**PHD finger protein 10 (PHF10), Homo sapiens [Q8WUB8] (entries 1 to 178 of 357)**

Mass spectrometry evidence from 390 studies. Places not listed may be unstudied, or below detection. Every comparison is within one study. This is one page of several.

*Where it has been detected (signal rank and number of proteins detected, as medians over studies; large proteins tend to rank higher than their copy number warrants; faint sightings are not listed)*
colon cancer cells [no. 800 of 6100 (1 study)]
SK-MEL-239 cells [no. 750 of 4700 (1 study)]
diffuse intrinsic pontine glioma cells [no. 820 of 3800 (1 study)]
iPSC-derived neural stem cells (Homo sapiens with Zika virus) [no. 720 of 1500 (1 study)]
prostate tumor orthograft (Homo sapiens with Mus musculus) [no. 980 of 2700 (1 study)]
gastric cancer cell lines [no. 2100 of 7500 (1 study)]
Caco-2 cells [no. 2000 of 6800 (3 studies, 280 to 5100)]
Ishikawa cells [no. 2000 of 6800 (1 study)]
LNCaP AI cells [no. 2400 of 6700 (1 study)]
KMS-34 cells [no. 2000 of 4700 (1 study)]
Kasumi-1 cells [no. 1800 of 3600 (2 studies, 920 to 2700)]
RC-K8 cells [no. 2700 of 7800 (1 study)]
TIG-3 cells [no. 2600 of 6700 (1 study)]
A2780 cells [no. 2800 of 7600 (2 studies, 2200 to 3300)]
glioblastoma cells [no. 2800 of 7200 (1 study)]
embryonic stem cells [no. 3100 of 9000 (3 studies, 1900 to 3900)]
SK-MEL-28 cells [no. 3400 of 11000 (1 study)]
22Rv1 cells [no. 2700 of 6700 (3 studies, 1600 to 3900)]
cancer cell lines [no. 2700 of 6900 (2 studies)]
THP-1 cells [no. 2600 of 6100 (10 studies, middle half 2400 to 2900)]
ovarian clear cell carcinoma cells [no. 2600 of 6100 (1 study)]
D283 Med cells [no. 3300 of 9600 (1 study)]
HPAC cells [no. 2600 of 6100 (1 study)]
T-REx-293 cells [no. 2800 of 7100 (2 studies, 2800 to 2900)]
HCT-15 cells [no. 2600 of 5900 (2 studies, 2400 to 2800)]
WM239A cells [no. 2900 of 7200 (1 study)]
RPMI-8226 cells [no. 2700 of 6200 (2 studies, 2600 to 2700)]
DAOY cells [no. 2900 of 7000 (1 study)]
cervical squamous cell carcinoma cells [no. 2800 of 6300 (1 study)]
NCI-H2030 cells [no. 2800 of 6200 (1 study)]
SU-DIPGXIII cells [no. 1800 of 2600 (1 study)]
HMy2.C1R cells [no. 3100 of 7700 (1 study)]
HLE-B3 cells [no. 2400 of 4600 (1 study)]
SNU-C5 cells (Homo sapiens with Escherichia coli) [no. 3400 of 9100 (1 study)]
OCI-AML3 cells [no. 2400 of 4500 (2 studies, 1200 to 3600)]
MDA-MB-468 cells [no. 3700 of 11000 (1 study)]
OECM-1 cells [no. 3000 of 6700 (1 study)]
hESC-derived organoids [no. 3100 of 7200 (1 study)]
T-ALL cells [no. 3200 of 7500 (1 study)]
SNU-C5 cells [no. 3300 of 8000 (1 study)]
HEK293T cells (Homo sapiens with Severe acute respiratory syndrome coronavirus 2) [no. 2700 of 5200 (1 study)]
HEK293 cells [no. 3100 of 7100 (31 studies, middle half 2600 to 3500)]
MOLT-4 cells [no. 2800 of 5600 (2 studies, 2200 to 3400)]
JJN-3 cells [no. 3400 of 8400 (1 study)]
KM12L4a cells [no. 2800 of 5600 (1 study)]
PEO1 cells [no. 3000 of 6300 (1 study)]
NCI-H660 cells [no. 3700 of 9500 (1 study)]
acute myeloid leukemia cells [no. 2500 of 4300 (1 study)]
HEK293T cells [no. 3000 of 6300 (27 studies, middle half 2700 to 3700)]
stem cell-derived islets [no. 2600 of 4700 (1 study)]
AML cells [no. 3000 of 6000 (3 studies, 2800 to 3400)]
IMR-32 cells [no. 2200 of 3200 (1 study)]
OV231 cells [no. 3300 of 7200 (1 study)]
KM12 cells [no. 3200 of 6700 (1 study)]
SH-SY5Y cells [no. 3300 of 7500 (11 studies, middle half 3000 to 3800)]
MDA-MB-231 cells [no. 3400 of 7500 (6 studies, 2300 to 6000)]
AMO-1 cells [no. 2800 of 5300 (1 study)]
Flp-In 293 cells [no. 3400 of 7700 (1 study)]
HL-60 cells [no. 2900 of 5600 (2 studies, 2300 to 3500)]
NLF cells [no. 2400 of 3600 (1 study)]
T cells [no. 2900 of 5400 (1 study)]
WaGa cells (Homo sapiens with Merkel cell polyomavirus) [no. 2600 of 4200 (1 study)]
NCI-H929 cells [no. 3700 of 8500 (1 study)]
OVCAR-8 cells [no. 3200 of 6300 (2 studies, 2500 to 3800)]
neural stem cells [no. 3700 of 8400 (2 studies, 3600 to 3800)]
cerebral organoids [no. 3300 of 6800 (5 studies, 1600 to 4500)]
neural progenitor cells [no. 3500 of 7300 (3 studies, 2700 to 4300)]
U1 cells (Homo sapiens with Human immunodeficiency virus 1) [no. 3300 of 6400 (1 study)]
COR-L24 cells [no. 3800 of 8500 (1 study)]
Merkel cell carcinoma xenograft tumor (Homo sapiens with Mus musculus) [no. 4200 of 11000 (1 study)]
cultured breast cell line [no. 3400 of 6900 (1 study)]
OV81.2 cells [no. 3500 of 7200 (1 study)]
U937 cells [no. 3400 of 6800 (2 studies, 3100 to 3700)]
Hs 578T cells [no. 3000 of 5500 (1 study)]
GP2d cells [no. 3400 of 6700 (1 study)]
articular chondrocytes [no. 3500 of 7200 (1 study)]
U2OS cells [no. 3600 of 7400 (9 studies, middle half 2500 to 4400)]
Ewing sarcoma cells [no. 3500 of 7300 (1 study)]
KBM-7 cells [no. 3600 of 7500 (1 study)]
iPSC-derived cardiomyocytes [no. 3300 of 6100 (2 studies, 2600 to 3900)]
SW480 cells [no. 3700 of 7900 (5 studies, 2500 to 4600)]
MIA PaCa-2 cells [no. 3400 of 6500 (4 studies, 2900 to 4200)]
Jurkat cells [no. 3500 of 6800 (11 studies, middle half 3200 to 4000)]
iPSC-derived neuronal cells [no. 3700 of 7600 (1 study)]
lymphoma cell lines [no. 4100 of 9100 (1 study)]
prostate cancer cells [no. 4200 of 9600 (1 study)]
Ramos cells [no. 3500 of 6600 (3 studies, 2600 to 4500)]
cancer-associated fibroblasts [no. 3500 of 6400 (1 study)]
BT-549 cells [no. 3000 of 4800 (1 study)]
CD4+ T cells [no. 3800 of 7700 (2 studies, 3700 to 3900)]
RKO cells [no. 3700 of 7100 (4 studies, 2100 to 4700)]
NALM-6 cells [no. 4000 of 8100 (1 study)]
QBI-293 cells [no. 3700 of 7000 (1 study)]
TT cells [no. 4000 of 8100 (1 study)]
fibroblasts (Homo sapiens with human cytomegalovirus) [no. 3600 of 6600 (1 study)]
bone marrow plasma cells [no. 3400 of 5900 (1 study)]
A549-ACE2 cells [no. 3400 of 5700 (2 studies, 3300 to 3400)]
HMC3 cells [no. 4000 of 8100 (2 studies)]
VL-17A cells [no. 3500 of 6100 (1 study)]
A549-ACE2 cells (Homo sapiens with Severe acute respiratory syndrome coronavirus 2) [no. 3400 of 5700 (2 studies, 3300 to 3400)]
H460 cells [no. 3600 of 6500 (1 study)]
SW620 cells [no. 3700 of 6800 (3 studies, 3000 to 4000)]
SK-N-BE(2) cells [no. 3700 of 6800 (2 studies, 3600 to 3800)]
HEK293 Flp-In cells [no. 4100 of 8400 (1 study)]
MM6 cells [no. 3500 of 5900 (1 study)]
A375R cells [no. 3400 of 5600 (1 study)]
double-positive cells [no. 3400 of 5800 (1 study)]
IMR-90 cells [no. 3900 of 7500 (1 study)]
K562 cells [no. 3800 of 6900 (15 studies, middle half 3000 to 4100)]
LNCaP cells [no. 3700 of 6600 (3 studies, 3100 to 4400)]
foreskin fibroblasts [no. 4300 of 9000 (1 study)]
T47D cells [no. 3200 of 4800 (3 studies, 1300 to 4700)]
DLD-1 cells [no. 4300 of 8900 (3 studies, 1700 to 6200)]
LGG275 astrocytoma cells [no. 3300 of 5300 (1 study)]
OPM-2 cells [no. 4200 of 8100 (1 study)]
1321N1 cells [no. 4800 of 11000 (1 study)]
dermal fibroblasts [no. 3500 of 5900 (1 study)]
HAP1 cells [no. 3900 of 7100 (9 studies, middle half 3400 to 4600)]
CD4+CCR6- T cells [no. 3300 of 5000 (1 study)]
OCI-AML2 cells [no. 3100 of 4400 (1 study)]
PANC-1 cells [no. 4100 of 7800 (3 studies, 4000 to 4700)]
A375 cells [no. 4200 of 8000 (5 studies, 3200 to 5400)]
Panc 10.05 cells [no. 3500 of 5500 (1 study)]
iPSC-derived midbrain progenitor cells [no. 3800 of 6700 (1 study)]
BE(2)-C cells [no. 4000 of 7400 (1 study)]
neurons [no. 3600 of 5800 (1 study)]
BT-474 cells [no. 4000 of 7300 (2 studies, 2700 to 5300)]
CD34+ hematopoietic stem/progenitor cells [no. 4000 of 7000 (1 study)]
induced neurons [no. 4200 of 7800 (2 studies, 4000 to 4400)]
LS180 cells [no. 5000 of 11000 (1 study)]
THP-1 cells (Homo sapiens with Semliki Forest virus) [no. 3300 of 4900 (1 study)]
CD8+ CAR-T cells [no. 3800 of 6400 (1 study)]
cortical organoids [no. 3300 of 4800 (1 study)]
leukemic stem/progenitor cells [no. 4300 of 7800 (1 study)]
memory T cells [no. 3600 of 5500 (1 study)]
iPSC-derived neural cells [no. 4400 of 8300 (1 study)]
HCT116 cells [no. 4100 of 7400 (7 studies, 2900 to 5000)]
H1299 cells [no. 4100 of 7300 (3 studies, 2700 to 4500)]
Huh7 cells (Homo sapiens with MERS coronavirus) [no. 4000 of 6900 (1 study)]
Huh7 cells [no. 4100 of 7400 (5 studies, 3600 to 5000)]
MV4-11 cells [no. 4000 of 6700 (5 studies, 2200 to 5000)]
OE33 cells [no. 3600 of 5500 (1 study)]
granulosa cells [no. 3700 of 5700 (1 study)]
LS174T cells [no. 3800 of 6000 (1 study)]
SK-MEL-2 cells [no. 4400 of 8000 (1 study)]
osteosarcoma cells [no. 4100 of 7100 (1 study)]
MCF-7 cells [no. 4300 of 7600 (12 studies, middle half 3100 to 4900)]
naive T cells [no. 3600 of 5400 (1 study)]
SW1990 cells [no. 4100 of 7000 (1 study)]
NCI-H1568 cells [no. 4200 of 7200 (1 study)]
MCF7 and T47D cells [no. 4200 of 7400 (1 study)]
mobilized peripheral blood CD34+ cells [no. 4500 of 8300 (1 study)]
HaCaT cells (Homo sapiens with Human alphaherpesvirus 1) [no. 3700 of 5800 (1 study)]
KYSE-270 cells [no. 4500 of 8300 (1 study)]
HEL92.1.7 cells [no. 3800 of 5800 (1 study)]
medulloblastoma tumor [no. 4500 of 8300 (1 study)]
PLB-985 cells [no. 3800 of 5900 (1 study)]
LPS141 cells [no. 4100 of 6600 (1 study)]
KM12SM cells [no. 4100 of 6700 (1 study)]
K029A cells [no. 4100 of 6600 (1 study)]
SUM159PT cells [no. 3900 of 6000 (2 studies, 3800 to 3900)]
KM12C cells [no. 4200 of 6800 (1 study)]
SaOS-2 cells [no. 4300 of 7000 (1 study)]
induced pluripotent stem cells [no. 4500 of 7800 (9 studies, middle half 4000 to 4900)]
A549 cells [no. 4600 of 7900 (9 studies, middle half 4000 to 4800)]
NB1 cells [no. 4700 of 8300 (2 studies, 4500 to 4800)]
peripheral blood mononuclear cells [no. 4200 of 6600 (1 study)]
HepG2 cells [no. 4500 of 7800 (11 studies, middle half 3800 to 4900)]
HEL cells [no. 3800 of 5500 (1 study)]
MCF10A cells [no. 3900 of 5600 (1 study)]
giant cell tumor of bone cells [no. 4300 of 7000 (1 study)]
medulloblastoma [no. 4500 of 7700 (2 studies, 4400 to 4600)]
MM.1S cells [no. 4300 of 7000 (3 studies, 4200 to 4800)]
TEX cells [no. 4300 of 6800 (1 study)]
VCaP cells [no. 4400 of 7100 (1 study)]
N/TERT-1 keratinocytes [no. 4300 of 6900 (1 study)]
OCI-Ly1 cells [no. 4700 of 7900 (1 study)]
skin tumor [no. 4200 of 6500 (1 study)]